# Macaca mulatta NACA, Nascent polypeptide associated complex subunit alpha

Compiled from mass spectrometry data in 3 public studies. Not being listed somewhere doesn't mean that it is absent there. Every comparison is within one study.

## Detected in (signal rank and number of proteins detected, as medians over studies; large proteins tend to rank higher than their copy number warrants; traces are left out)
- thymus | rank 300 of 6800 (1 study)
- adrenal gland | rank 340 of 7100 (1 study)
- ovary | rank 340 of 4400 (1 study)
- skin of back | rank 400 of 5300 (1 study)
- stomach | rank 500 of 6600 (1 study)
- duodenum | rank 480 of 5900 (1 study)
- heart | rank 360 of 3300 (1 study)
- cecum | rank 510 of 6500 (1 study)
- pituitary gland | rank 540 of 7200 (1 study)
- skeletal muscle | rank 310 of 2000 (1 study)
- uterus | rank 540 of 4800 (1 study)
- spleen | rank 650 of 6400 (1 study)
- pancreas | rank 600 of 5300 (1 study)
- lung | rank 670 of 6200 (1 study)
- aortic arch | rank 600 of 4800 (1 study)
- fallopian tube | rank 700 of 6400 (1 study)
- carotid artery | rank 590 of 4500 (1 study)
- facial skin | rank 520 of 3400 (1 study)
- ileocecum | rank 770 of 5300 (1 study)
- kidney | rank 830 of 5900 (1 study)
- thyroid gland | rank 780 of 5000 (1 study)
- liver | rank 780 of 4900 (1 study)
- supramarginal gyrus | rank 1000 of 6200 (1 study)
- hippocampus | rank 1000 of 5800 (1 study)
- frontal pole | rank 1000 of 6000 (1 study)
- hypothalamus | rank 1100 of 6100 (1 study)
- superior temporal gyrus | rank 1200 of 6000 (1 study)
- femoral vein | rank 930 of 3300 (1 study)
- femoral artery | rank 1100 of 3500 (1 study)
- seminal plasma | rank 1100 of 1600 (1 study)

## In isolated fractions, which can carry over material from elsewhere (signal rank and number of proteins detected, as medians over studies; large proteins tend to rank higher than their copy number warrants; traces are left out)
- prefrontal cortex, heat-stable fraction | rank 280 of 1200 (1 study)